**Methyl-CpG binding domain protein 3 (MBD3), Sus scrofa [F1SDI3]**

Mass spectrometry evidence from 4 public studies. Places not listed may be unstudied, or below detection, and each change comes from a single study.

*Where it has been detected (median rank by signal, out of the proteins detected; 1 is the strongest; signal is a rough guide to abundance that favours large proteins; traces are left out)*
  granulosa cells [#1400 of 4300 (1 study)]
  pancreas [#3600 of 6000 (1 study)]
  pancreatic ductal organoids [#4500 of 8300 (1 study)]
  liver [#3900 of 5600 (1 study)]